## Mus musculus Commd7 (COMM domain-containing protein 7)

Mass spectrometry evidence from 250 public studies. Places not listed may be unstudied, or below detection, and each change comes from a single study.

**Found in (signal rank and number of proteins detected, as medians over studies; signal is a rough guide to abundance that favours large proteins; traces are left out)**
  visceral adipose tissue  #1900 of 8700 (1 study)
  subcutaneous adipose tissue  #1900 of 8700 (1 study)
  C2C12 myotubes  #1200 of 3600 (1 study)
  alveolar macrophages  #1300 of 4000 (1 study)
  microglia  #1700 of 6000 (9 studies, middle half 1500 to 2000)
  glomerulus  #1500 of 5000 (2 studies, 1200 to 1800)
  spinal cord macrophages  #2000 of 8400 (1 study)
  splenic red pulp macrophages  #1900 of 6400 (1 study)
  peritoneal macrophages  #2000 of 6800 (1 study)
  cortex  #2200 of 6700 (1 study)
  bone marrow-derived macrophages  #2100 of 6200 (7 studies, 1800 to 5200)
  podocytes  #2400 of 7400 (1 study)
  peritoneal mast cells  #1900 of 4700 (1 study)
  pancreas  #2500 of 7400 (2 studies, 1500 to 3400)
  adipose tissue  #2300 of 6500 (1 study)
  pancreatic cancer organoids  #2100 of 5100 (1 study)
  mini-oocytes  #2300 of 6000 (1 study)
  cortical cultures  #2000 of 4200 (1 study)
  midbrain  #2200 of 5100 (1 study)
  kidney tubules  #2400 of 6100 (2 studies, 2200 to 2600)
  Hoxb8-derived macrophages  #2200 of 5100 (2 studies, 1800 to 2700)
  sciatic nerve  #2700 of 7000 (3 studies, 1200 to 3600)
  cardiac outflow tract  #2600 of 6200 (1 study)
  nucleus pulposus  #2100 of 4300 (1 study)
  liver sinusoidal endothelial cells  #2700 of 6500 (1 study)
  BMA3.1A7 cells  #2500 of 5500 (1 study)
  subcutaneous white adipose tissue  #2800 of 7100 (2 studies, 2700 to 2800)
  epididymal white adipose tissue  #2700 of 6700 (2 studies, 2500 to 3000)
  immortalized macrophages  #2400 of 4900 (1 study)
  RAW264.7 cells (Mus musculus with Streptococcus suis)  #1800 of 2800 (1 study)
  reprogrammed hepatocytes  #2100 of 3800 (1 study)
  gonadal white adipocytes  #3000 of 7600 (1 study)
  peritoneal exudate cells  #2400 of 4700 (1 study)
  morula  #2000 of 3300 (1 study)
  gonadal adipose tissue  #2800 of 6400 (1 study)
  heart  #2600 of 5200 (4 studies, 1500 to 3500)
  glomeruli  #3500 of 9700 (1 study)
  BV-2 cells  #3000 of 7100 (2 studies, 2500 to 3500)
  primary neurons  #3500 of 9200 (1 study)
  hematopoietic progenitor cells  #3000 of 6600 (1 study)
  AML cells  #2800 of 5600 (1 study)
  kidney  #3000 of 6300 (14 studies, middle half 2600 to 3500)
  paw skin  #3100 of 6900 (2 studies, 1700 to 4600)
  C2C12 cells  #2900 of 6100 (2 studies, 2500 to 3400)
  macrophages  #2800 of 5500 (2 studies, 2000 to 3600)
  dorsal root ganglion  #3400 of 7900 (3 studies, 1200 to 4000)
  neocortex  #2800 of 5100 (1 study)
  jejunum  #3400 of 7600 (2 studies, 1900 to 4900)
  Ba/F3 cells  #2900 of 5700 (1 study)
  hepatoma cells  #3600 of 8600 (1 study)
  embryonic fibroblasts  #3200 of 6700 (11 studies, middle half 2800 to 3800)
  N9 microglia  #3100 of 6300 (1 study)
  fibroblasts  #3500 of 7900 (1 study)
  colon  #3600 of 8200 (4 studies, 2800 to 4300)
  iKras PDAC cells  #2900 of 5100 (1 study)
  cortical neurons  #3100 of 6000 (3 studies, 2500 to 3700)
  NIH-3T3 cells  #3300 of 6800 (1 study)
  calvarial osteoblasts  #2900 of 4800 (1 study)
  ovary  #3700 of 7900 (1 study)
  testis  #3900 of 8900 (2 studies, 3600 to 4300)
  liver  #3200 of 6000 (34 studies, middle half 2800 to 3600)
  inhibitory forebrain neurons  #2600 of 3800 (1 study)
  brown adipose tissue  #3300 of 6000 (4 studies, 2400 to 4100)
  tenocytes  #3300 of 6200 (1 study)
  astrocytes  #3300 of 6200 (1 study)
  immortalized bone marrow-derived macrophages  #3100 of 5400 (2 studies, 2400 to 3800)
  lung  #3500 of 6800 (8 studies, middle half 3200 to 3900)
  cardiomyocytes  #3200 of 5800 (2 studies, 3200 to 3300)
  mIMCD3 cells  #3200 of 5400 (1 study)
  pancreatic epithelial cells  #3100 of 5400 (1 study)
  hippocampus  #3500 of 6700 (8 studies, middle half 3400 to 4100)
  large intestine  #3700 of 7300 (1 study)
  lung neutrophils  #2800 of 4200 (1 study)
  Hoxb8 progenitor cells  #3000 of 4800 (1 study)
  spleen  #3900 of 8100 (7 studies, 3000 to 6300)
  brain  #3600 of 6800 (16 studies, middle half 3400 to 4300)
  thymus  #3900 of 7900 (2 studies, 3400 to 4500)
  Neuro-2a cells  #3800 of 7200 (2 studies, 3400 to 4100)
  small cell lung cancer cells  #3400 of 5700 (1 study)
  heart left ventricle  #2900 of 4200 (1 study)
  hepatocytes  #3900 of 7700 (2 studies, 3300 to 4500)
  hypothalamus  #3600 of 6300 (5 studies, 2300 to 4000)
  spinal cord stem cell cultures  #4000 of 7700 (1 study)
  MutuDC cells  #3300 of 5200 (1 study)
  B cells  #3800 of 6800 (2 studies, 3500 to 4100)
  blood progenitor cells  #4200 of 8300 (1 study)
  ML-1 cells  #3900 of 7000 (1 study)
  CD4+ T cells  #3800 of 6600 (6 studies, 3500 to 5300)
  cerebellum  #3700 of 6500 (4 studies, 190 to 4200)
  activated B cells  #4100 of 7800 (2 studies, 4000 to 4200)
  CD8+ T cells  #3900 of 7100 (7 studies, 2900 to 4400)
  cultured microglia  #3900 of 7000 (1 study)
  bone marrow  #4100 of 7600 (2 studies, 3200 to 4900)
  B16 cells  #3500 of 5600 (1 study)
  marginal zone B cells  #3300 of 4900 (1 study)
  lung fibroblasts  #4000 of 7100 (1 study)
  splenic marginal zone B cells  #3300 of 4900 (1 study)
  hippocampal neurons  #4100 of 7300 (2 studies, 3500 to 4600)
  RAW264.7 cells  #3500 of 5300 (3 studies, 2600 to 4200)
  pancreatic islets  #3700 of 5900 (3 studies, 3100 to 5400)
  pericytes  #3400 of 5000 (1 study)
  thalamus  #4500 of 8800 (1 study)
  small intestine  #4000 of 6900 (1 study)
  Th17 cells  #3800 of 6000 (1 study)
  retina  #4300 of 7700 (1 study)
  forebrain  #4300 of 7600 (1 study)
  stomach  #4300 of 7700 (2 studies, 3400 to 5200)
  cortical astrocytes  #4000 of 6500 (1 study)
  embryo  #3700 of 5700 (1 study)
  left atrium  #3700 of 5500 (1 study)
  Hepa 1-6 cells  #4400 of 7800 (1 study)
  colon epithelial cells  #4300 of 7300 (2 studies, 3400 to 5200)
  cerebral cortex  #4200 of 6900 (4 studies, 3500 to 4800)
  LM3 cells  #3800 of 5800 (1 study)
  spinal cord neural stem cells  #3700 of 5400 (1 study)
  prefrontal cortex  #4100 of 6400 (1 study)
  mast cells  #4100 of 6600 (1 study)
  cytotoxic T cells  #4200 of 6700 (2 studies, 4000 to 4300)
  lung tumor  #3800 of 5500 (1 study)
  right atrium  #3800 of 5500 (1 study)
  striatum  #3900 of 5700 (3 studies, 2200 to 5000)
  B16-F10 cells  #4600 of 7400 (1 study)
  spinal cord  #4500 of 6900 (1 study)
  embryonic stem cells  #4500 of 6800 (4 studies, 3800 to 5000)
  femur  #4400 of 6200 (1 study)
  somites  #4900 of 7500 (1 study)
  anterior presomitic mesoderm  #5000 of 7500 (1 study)
  pluripotent stem cells  #4800 of 7000 (1 study)
  T cells  #5000 of 7400 (1 study)
  posterior presomitic mesoderm  #5000 of 7400 (1 study)
  MIN6 cells  #5400 of 8300 (1 study)
  IMG microglial cells  #5300 of 7700 (2 studies, 5000 to 5500)
  kidney glomerulus  #5800 of 8800 (1 study)

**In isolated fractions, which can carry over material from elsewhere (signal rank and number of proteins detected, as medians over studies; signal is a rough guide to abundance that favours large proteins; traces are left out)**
  hippocampus, cytosol  #290 of 7800 (1 study)
  cerebral cortex, cytosol  #350 of 8200 (1 study)
  hippocampus, synaptosomes  #430 of 5600 (2 studies, 270 to 580)
  cerebral cortex, synaptosomes  #560 of 8100 (1 study)
  cortical cultures, culture medium (Mus musculus with Human alphaherpesvirus 1)  #720 of 2600 (1 study)
  cortical neuron neurites, neurites  #1200 of 4500 (1 study)
  cortical neuron soma, soma  #1700 of 5800 (1 study)
  brain microvessels, microvascular fragments  #2700 of 9100 (1 study)

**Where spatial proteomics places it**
  plasma membrane (UniProt gives cytoplasmic vesicle)  cortical neurons

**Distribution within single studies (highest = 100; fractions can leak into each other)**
  microglia 100, BV-2 cells 90, cultured microglia 18
  kidney 100, liver 95, gonadal adipose tissue 88, subcutaneous white adipose tissue 87, down to heart 37
  dorsal spinal cord 100, sciatic nerve 47, dorsal root ganglion 42, paw skin 25
  fractions of neural stem cells: cytosol 100, whole 61, nucleus 20

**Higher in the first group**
  CD8 T cells sorted from lymph nodes of P14 TCR-transgenic mice after in vitro peptide stimulation | PD184352 (2 uM) vs no inhibitor, both GP33-stimulated for 24 h | 1.6× (n=3)
  distal colon of mice | treated vs untreated | 1.6× (n=8)
  mouse embryonic stem cell-derived gastruloids | 48 h vs 0 h | 1.8× (n=3)
  mouse embryonic stem cell-derived gastruloids | 72 h vs 0 h | 1.9× (n=3)
  mouse embryonic stem cell-derived gastruloids | 96 h vs 0 h | 1.9× (n=3)
  mouse embryonic stem cell-derived gastruloids | 120 h vs 0 h | 1.8× (n=3)
  medium conditioned for 24 h by gonadal white adipose tissue adipocytes from high-fat-diet-fed mice | medium from Atg7 knockout adipocytes vs medium from wild type adipocytes, both on high-fat diet | 1.5× (n=4)
  liver of BALB/c nude mice | SEKI melanoma xenograft cachexia vs tumour-free controls, males | 1.3× (n=2)

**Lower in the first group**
  primary B cells from mouse lymph nodes, activated in culture | LPS + IL-4 stimulation vs naive | 2× (n=3)
  CD19+ B cells sorted from lymph nodes of adult C57BL/6 mice | LPS and IL-4 (24 h) vs naive | 1.7× (n=3)
  EpCAM+ colonic epithelial cells sorted from distal colon of C57BL/6 mice | wild-type C. rodentium-attached cells (6 dpi) vs uninfected | 2× (n=3)
  EpCAM+ colonic epithelial cells sorted from distal colon of C57BL/6 mice | CRM12 C. rodentium-attached cells (6 dpi) vs uninfected | 1.9× (n=3)
  EpCAM+ colonic epithelial cells sorted from distal colon of C57BL/6 mice | C. rodentium-attached vs non-attached cells, CRM12 infection at 6 dpi | 1.3× (n=3)
  sorted male germ cells from mouse testis | zygotene vs leptotene spermatocytes | 3× (n=3)

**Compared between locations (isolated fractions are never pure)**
  extracellular vesicles from mouse 4T1 breast cancer cells | MoVes vs large EVs | 8.5× lower (n=3)
  Mus musculus | dorsal spinal cord vs dorsal root ganglia | 2.4× higher (n=6)
  Mus musculus nuclear extract | kidney vs liver, ZT4 | 1.6× higher (n=3)
  mouse neural stem cells | nucleus vs whole cell input | 2.8× lower (n=4)
  mouse neural stem cells | nucleus vs cytosol | 4.9× lower (n=4)
  Mus musculus | sorted mast cells vs total peritoneal exudate cells | 1.6× higher (n=6)